Tc00.1047053508153.1050 ATP-dependent DEAD/H RNA helicase, Trypanosoma cruzi

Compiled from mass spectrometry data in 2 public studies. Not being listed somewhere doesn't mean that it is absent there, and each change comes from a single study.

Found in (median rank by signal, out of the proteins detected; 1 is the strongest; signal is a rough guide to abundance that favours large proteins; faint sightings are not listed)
- epimastigotes — no. 440 of 7500 (1 study)
- trypomastigotes — no. 560 of 3400 (1 study)
- amastigotes — no. 870 of 4700 (1 study)
- cultured cells — no. 1000 of 1900 (1 study)
- cultured cells — no. 1200 of 1900 (1 study)

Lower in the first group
- amastigote vs epimastigote stage, in Trypanosoma cruzi CL Brener parasites: 2.5-fold (n=8)